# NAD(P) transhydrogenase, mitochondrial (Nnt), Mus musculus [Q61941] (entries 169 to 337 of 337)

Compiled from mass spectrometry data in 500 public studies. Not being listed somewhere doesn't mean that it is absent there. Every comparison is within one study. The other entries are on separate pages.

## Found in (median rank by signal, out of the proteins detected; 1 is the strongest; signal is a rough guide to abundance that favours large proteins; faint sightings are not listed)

• lung tumor-derived cells [rank 1100 of 1800 (1 study)]
• RAW264.7 cells [rank 1800 of 5100 (4 studies, 1000 to 2200)]
• pre-B cells [rank 1400 of 3000 (2 studies, 1100 to 1700)]
• naive CD4+ T cells [rank 1400 of 3100 (3 studies, 1100 to 2800)]
• natural killer cells [rank 1800 of 4600 (1 study)]
• tendon [rank 1300 of 2300 (1 study)]
• granulosa cells [rank 1600 of 3200 (1 study)]
• splenic red pulp macrophages [rank 2200 of 6400 (1 study)]
• spermatogonia [rank 2400 of 7300 (1 study)]
• cortico-hippocampal neurons [rank 1800 of 4000 (1 study)]
• neuroblastoma tumor [rank 2700 of 8200 (2 studies, 2400 to 3000)]
• cerebral cortex [rank 2000 of 4500 (9 studies, middle half 950 to 2400)]
• pancreatic epithelial cells [rank 2200 of 5400 (1 study)]
• embryonic cerebral cortex [rank 2200 of 5300 (1 study)]
• retina [rank 2000 of 4400 (3 studies, 1500 to 2400)]
• gastruloids [rank 2200 of 5000 (1 study)]
• gonadal white adipocytes [rank 2700 of 7600 (1 study)]
• embryo [rank 2300 of 5700 (1 study)]
• pluripotent stem cells [rank 2600 of 7000 (1 study)]
• retinal progenitor cells [rank 2300 of 4700 (1 study)]
• brown adipose tissue [rank 2600 of 6100 (3 studies, 590 to 3200)]
• mast cells [rank 2700 of 6600 (1 study)]
• T cells [rank 2500 of 5100 (2 studies, 960 to 3900)]
• CD8+ T cells [rank 2900 of 7100 (5 studies, 260 to 3400)]
• embryonic stem cells [rank 2500 of 5200 (19 studies, middle half 2100 to 2900)]
• somites [rank 3100 of 7500 (1 study)]
• hippocampal graft (Homo sapiens with Mus musculus) [rank 3100 of 7600 (1 study)]
• neocortex [rank 2600 of 5100 (1 study)]
• anterior presomitic mesoderm [rank 3200 of 7500 (1 study)]
• ovary [rank 3500 of 7900 (1 study)]
• cytotoxic T cells [rank 3400 of 6600 (5 studies, 2100 to 3900)]
• posterior presomitic mesoderm [rank 3800 of 7400 (1 study)]
• mammary xenograft tumor (Homo sapiens with Mus musculus) [rank 4300 of 8100 (1 study)]
• round spermatids [rank 3600 of 5200 (1 study)]
• cardiac outflow tract [rank 3900 of 6200 (1 study)]
• CGR8 cells [rank 4100 of 6000 (1 study)]

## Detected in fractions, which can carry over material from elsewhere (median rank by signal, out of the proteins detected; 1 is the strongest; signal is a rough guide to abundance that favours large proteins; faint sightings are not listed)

• heart, integral membranes [rank 3 of 1100 (1 study)]
• spleen, integral membranes [rank 16 of 2200 (1 study)]
• kidney, integral membranes [rank 16 of 1700 (1 study)]
• kidney, mitochondria [rank 32 of 1600 (1 study)]
• lung, integral membranes [rank 44 of 2200 (1 study)]
• urinary bladder, integral membranes [rank 46 of 1800 (1 study)]
• intestine, integral membranes [rank 62 of 1900 (1 study)]
• heart, mitochondria [rank 44 of 890 (14 studies, middle half 15 to 74)]
• skeletal muscle, integral membranes [rank 59 of 1100 (1 study)]
• primary hepatocytes, insoluble fraction [rank 88 of 2200 (1 study)]
• hippocampus, autophagic vesicles [rank 93 of 1800 (1 study)]
• liver, mitochondria [rank 120 of 1600 (7 studies, 80 to 290)]
• skeletal muscle, mitochondria [rank 72 of 580 (3 studies, 24 to 80)]
• embryonic fibroblasts, membranes [rank 210 of 3700 (1 study)]
• liver, cytoplasm [rank 280 of 6600 (1 study)]
• primary myoblasts, cytoplasm [rank 230 of 3800 (1 study)]
• forebrain, integral membranes [rank 170 of 1900 (1 study)]
• pancreas, soluble fraction [rank 270 of 4000 (1 study)]
• brain, mitochondria [rank 250 of 2700 (2 studies, 190 to 310)]
• neocortex, polysomes [rank 230 of 2000 (1 study)]
• GT1-7 cells, light organelle pellet [rank 330 of 3500 (1 study)]
• GT1-7 cells, mitochondria [rank 340 of 3400 (1 study)]
• skeletal muscle, myofibrillar fraction [rank 230 of 1100 (1 study)]
• mesothelial cells, membranes [rank 630 of 6000 (1 study)]
• striatum, synaptic membranes [rank 430 of 2400 (1 study)]
• brain, synaptoneurosomes [rank 580 of 4300 (1 study)]
• spinal cord, insoluble fraction [rank 600 of 3800 (1 study)]
• pancreas, extracellular matrix-enriched fraction [rank 360 of 1200 (1 study)]
• bone marrow, membranes [rank 1000 of 8500 (1 study)]
• brown adipose tissue, mitochondria [rank 760 of 4300 (1 study)]
• C2C12 cells, nucleus [rank 950 of 5800 (1 study)]
• liver, nuclear extract [rank 1100 of 6500 (1 study)]
• small intestinal epithelial cells, membranes [rank 1200 of 6400 (1 study)]
• lung, nuclear extract [rank 1300 of 7400 (1 study)]
• kidney, nuclear extract [rank 1500 of 7200 (1 study)]
• embryonic stem cells, nucleus [rank 1900 of 6700 (1 study)]
• cerebral cortex, synaptoneurosomes [rank 2400 of 8600 (1 study)]

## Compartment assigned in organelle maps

• mitochondrion [cortical neurons, tibialis anterior muscle, E14TG2a cells, RAW264.7 cells]

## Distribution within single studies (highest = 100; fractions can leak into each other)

• right ventricle 100, left ventricle 85, left atrium 34, right atrium 29
• podocytes 100, mesangial cells 81, glomerular endothelial cells 43
• BV-2 cells 100
• kidney 100, liver 47, brain 22
• heart 100, stomach 13, kidney 12, liver 7, down to spleen 2
• dorsal spinal cord 100, dorsal root ganglion 56, paw skin 2
• fractions of 4T1 cells: motile vesicles 100, 2800 g pellet 97, blebbisomes 78, large extracellular vesicles 17, down to small extracellular vesicles 1

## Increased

• quizartinib (24 h) vs untreated [mouse Ba/F3 cells expressing FLT3-ITD with the insertion in the juxtamembrane domain]: 2x (n=4)
• mTOR inhibitor (5 days) vs normal E4.5 [single pre-implantation mouse embryos]: 2.4x (n=4)
• FOXO inhibitor vs none, both under mTOR inhibitor for 2 days [single pre-implantation mouse embryos]: 2.2x (n=5)
• Zbed6 knockout vs wild type [C2C12 mouse myoblast cells]: 2.8x
• CYLD-deficient vs wild-type, day 3 of reprogramming [mouse embryonic fibroblasts and early iPSC colonies during reprogramming with Yamanaka factors]: 2.2x (n=3)
• CYLD-deficient vs wild-type, day 4 of reprogramming [mouse embryonic fibroblasts and early iPSC colonies during reprogramming with Yamanaka factors]: 1.6x (n=3)
• Clpp knockout plus Lonp1 knockdown vs control [immortalized mouse embryonic fibroblasts]: 1.8x (n=3)
• NOD vs B6 strain background [mouse embryonic stem cell lines cultured in 2i medium without feeders]: 1.5x (n=9)
• mTOR inhibitor (48 h) vs untreated [mouse E14 embryonic stem cells]: 2.1x (n=3)
• 72 h vs 0 h [mouse embryonic stem cell-derived gastruloids]: 1.9x (n=3)
• 96 h vs 0 h [mouse embryonic stem cell-derived gastruloids]: 1.9x (n=3)
• 120 h vs 0 h [mouse embryonic stem cell-derived gastruloids]: 1.9x (n=3)
• Polrmt knockout vs control [Percoll-purified mitochondria from hearts of mice]: 1.6x (n=9)
• hypoxia (10% O2) 48 h vs normoxia [mouse HL-1 cardiomyocyte cells]: 3.4x (n=3)
• day 4 neutrophils vs day 0 progenitors, control cells [neutrophils differentiated from mouse Hoxb8 cells for 4 days vs mouse Hoxb8 cell-derived progenitors, before differentiation]: 1.6x (n=3)
• differentiated enterocyte-like state (Wnt inhibition with IWP-2) vs crypt-like state (Wnt stimulation with CHIR99021) [mini-gut organoids grown from mouse Lgr5+ intestinal stem cells in Matrigel]: 1.6x (n=3)
• differentiated (Wnt inhibition, IWP-2) vs crypt-like (Wnt stimulation, CHIR99021) [mini-gut organoids grown in Matrigel from mouse Lgr5+ intestinal stem cells]: 1.6x (n=3)
• 4 weeks vs 1 week of age [kidney of C57BL/6J mice]: 2.1x (n=10)
• ischemia-reperfusion injury vs sham, both on control diet [kidney of male mice]: 2.1x (n=3)
• ischemia-reperfusion injury vs sham, both on methionine-deprived diet [kidney of male mice]: 3.4x (n=3)
• methionine-deprived diet vs control diet, both after ischemia-reperfusion injury [kidney of male mice]: 1.6x (n=3)
• IMT vs vehicle, both on a high-fat diet [liver tissue of adult male C57BL/6N mice on a high-fat diet]: 1.8x (n=3)
• IMT vs vehicle, both on a chow diet [ultrapure mitochondria isolated from liver of adult male C57BL/6N mice on a chow diet]: 1.6x (n=3)
• IMT vs vehicle, both on a high-fat diet [ultrapure mitochondria isolated from liver of adult male C57BL/6N mice on a high-fat diet]: 1.8x (n=3)
• liver-specific Lonp1 knockout vs wild type [liver of mice]: 24x (n=3)
• p62 T352A knock-in vs p62 wild type, both with hepatocyte Atg7 knockout [cytoplasmic fraction of livers from 3-month-old C57BL/6 mice]: 2.1x
• bleomycin (21 days) vs PBS, in wild type [lung of adult C57BL/6J mice]: 1.9x (n=3)
• lorlatinib vs DMSO [mouse lung tumor-derived cells expressing Eml4-Alk variant 1]: 1.9x (n=4)
• lorlatinib vs DMSO [mouse lung tumor-derived cells expressing Eml4-Alk variant 3]: 2.5x (n=4)
• Ndufs4 knockout vs non-targeting control [allograft tumors of mouse melanoma cells grown in C57BL/6 mice]: 1.4x (n=4)
• 24 h 2D culture of primary hepatocytes vs whole liver [primary hepatocytes isolated from liver of adult male C57BL/6NTac mice and 2D-cultured vs liver of adult male C57BL/6NTac mice]: 4.2x (n=8)
• CAG-TFAM overexpression vs control [skeletal muscle of C57BL/6N mice]: 3.4x (n=4)
• early pachytene vs zygotene spermatocytes [sorted male germ cells from mouse testis]: 3.1x (n=3)
• glutamatergic neuron-specific Fbxo7 knockout vs wild type [synaptic membrane fraction from striatum of mice]: 1.5x (n=3)
• human aromatase overexpression (AROM+) vs wild type [testis of 11-month-old male mice]: 2x (n=3)
• Mov10l1 conditional knockout vs littermate control [testes of adult mice]: 3x (n=5)

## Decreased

• rapamycin vs no rapamycin, both with anti-IgM + anti-CD40 + IL-4 [primary B cells from mouse lymph nodes, activated in culture]: quantified only in IgM+CD40+IL-4 (n=3)
• TLR9 ligand added vs none, in wild-type B cells stimulated with anti-IgM and anti-CD40 [splenic CD23+ B cells from mice, purified and stimulated in vitro]: 1.6x (n=4)
• TLR9 ligand added vs none, in Rock1 knockout B cells stimulated with anti-IgM and anti-CD40 [splenic CD23+ B cells from mice, purified and stimulated in vitro]: 1.6x (n=4)
• LPS (24 h) vs untreated, wild type [bone marrow-derived macrophages from mice]: 2.2x (n=3)
• leukemia with heterozygous mutant IL7R vs control pro/pre-B cells [sorted CD45-intermediate B220-intermediate IgM-negative pro- and pre-B cell precursors from bone marrow of mice]: 3.1x (n=3)
• DSS colitis day 80 vs healthy [decellularized extracellular matrix of colon from mice]: 3.4x (n=5)
• Usp30 knockout vs wild type, IL-2 maintained [in vitro activated cytotoxic T lymphocytes from mouse, maintained in IL-2]: 2.3x (n=4)
• Usp30 knockout vs wild type, both restimulated with anti-CD3 for 4.5 h [in vitro activated cytotoxic T lymphocytes from mouse, maintained in IL-2]: 2.1x (n=4)
• Usp30 knockout vs wild type, both restimulated with anti-CD3 for 4.5 h plus cycloheximide [in vitro activated cytotoxic T lymphocytes from mouse, maintained in IL-2]: 2.4x (n=4)
• day 3 vs day 0 of reprogramming, wild-type [mouse embryonic fibroblasts and early iPSC colonies during reprogramming with Yamanaka factors]: 1.9x (n=3)
• heterozygous Chchd10 mutant knock-in vs wild type [heart tissue of mice]: 4.2x (n=4)
• cardiomyocyte Rhot1/2 knockout vs control, at 4 weeks of age [left ventricular heart tissue of mice with cardiomyocyte-selective Rhot1/2 deletion or controls]: 1.6x (n=6)
• LPS (24 h) vs untreated, in wild type cells [immortalized adult-derived mouse microglial (IMG) cells]: 1.6x (n=3)
• unilateral ureteral obstruction vs sham operation [kidney of adult mice]: 3.9x (n=5)
• SEKI melanoma xenograft cachexia vs tumour-free controls, females [liver of BALB/c nude mice]: 1.4x (n=2)
• hepatocyte-specific Atg7 knockout vs control [cytoplasmic fraction of livers from 3-month-old C57BL/6 mice]: 2.2x
• hepatocyte Atg7 knockout with p62 S351A vs control [cytoplasmic fraction of livers from 3-month-old C57BL/6 mice]: 2.1x
• old (24 months) vs young (3 months) [whole lung of C57BL/6 mice]: quantified only in young (n=4)
• Adh5 knockout vs wild type, both bleomycin-treated [lung of adult C57BL/6J mice]: 2.3x (n=3)
• IgE and IL-4 vs untreated [cultured primary mouse mast cells]: 1.5x (n=4)
• Tmed6 knockdown vs control [mouse MIN6 pancreatic beta-cells]: 1.7x (n=4)
• lean-mouse adipocyte EVs (ultracentrifugation) vs vehicle [SILAC heavy-labelled mouse MIN6 insulinoma cells]: 1.6x (n=4)
• obese-mouse adipocyte EVs (ultracentrifugation) vs vehicle [SILAC heavy-labelled mouse MIN6 insulinoma cells]: 1.7x (n=4)
• valinomycin vs vehicle [mouse NIH-3T3 fibroblasts]: 3.3x (n=3)
• valinomycin with oleic acid vs valinomycin alone [mouse NIH-3T3 fibroblasts]: quantified only in Valinomycin (n=3)
• postnatal day 5 vs day 2 [oocytes isolated from mouse ovaries]: quantified only in P2 (n=6)
• Pkp2 conditional knockout vs control [right ventricle of mice]: 1.8x (n=5)
• high-fat diet, L-NAME and chronic hypoxia vs standard chow diet [right ventricle of adult mice]: 1.5x (n=4)
• R6/2 vs non-carrier, both with astrocyte-targeted ZFP [striatum of mice]: quantified only in Astrocyte ZFP wild-type striatum (n=3)

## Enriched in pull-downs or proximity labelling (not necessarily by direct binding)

• Twinkle-APEX2 vs empty vector [APEX2 proximity-labelling streptavidin pull-downs from mouse C2C12 myoblasts]: quantified only in Twinkle-APEX2 (n=3)
• Twinkle-K320E-APEX2 vs empty vector [APEX2 proximity-labelling streptavidin pull-downs from mouse C2C12 myoblasts]: quantified only in K320E-APEX2 (n=3)
• B2 SINE 5' fragment RNA pull-down vs biotin-only pull-down [sciatic nerve axoplasm of mice, pulled down with biotinylated RNA]: 3.1x (n=3)
• B2 SINE 3' fragment RNA pull-down vs biotin-only pull-down [sciatic nerve axoplasm of mice, pulled down with biotinylated RNA]: 2.5x (n=3)
• Anxa1-Cre APEX2 pull-down vs Cre-negative control, Lrrk2 G2019S vehicle [streptavidin pull-downs of APEX2-biotinylated proteins from the striatum of adult mice with Anxa1-Cre-targeted dopamine axons]: 7.6x (n=3)

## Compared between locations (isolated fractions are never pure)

• big EVs vs small EVs [Mus musculus 4T1 cells]: quantified only in big EVs (n=3)
• MoVes vs small EVs [extracellular vesicles from mouse 4T1 breast cancer cells]: 170x higher (n=3)
• MoVes vs large EVs [extracellular vesicles from mouse 4T1 breast cancer cells]: 5.2x higher (n=3)
• distal vs proximal colon epithelium [Mus musculus]: 2.1x higher (n=4)
• dorsal spinal cord vs dorsal root ganglia [Mus musculus]: 1.8x higher (n=6)
• BFP-positive vs reporter-negative cells [FACS-sorted cells from mouse embryonic stem cell-derived gastruloids]: 1.6x lower (n=3)
• heart vs skeletal muscle mitochondria, fed [Mus musculus mitochondria]: 6.3x higher (n=5)
• kidney vs brain [Mus musculus]: 4.5x higher (n=2)
• kidney vs liver, ZT4 [Mus musculus nuclear extract]: 1.9x lower (n=3)
• left atrium vs left ventricle [heart tissue of mice]: 2.5x lower (n=3)
• lobule layer 8 vs lobule layer 1 [hepatocytes sorted by CD73 and E-cadherin from mouse liver]: 1.5x higher (n=5)
• liver vs brain [Mus musculus]: 2.1x higher (n=2)
• lung vs liver, ZT10 [Mus musculus nuclear extract]: 3x lower (n=3)
• mesangial cells vs endothelial cells [Mus musculus]: 1.9x higher (n=5)
• pDC vs cDC1 [Mus musculus]: 2.3x higher (n=4)
• pDC vs cDC2 [Mus musculus]: 2.1x higher (n=4)
• podocytes vs endothelial cells [Mus musculus]: 2.3x higher (n=5)
• right atrium vs right ventricle [heart tissue of mice]: 3.4x lower (n=3)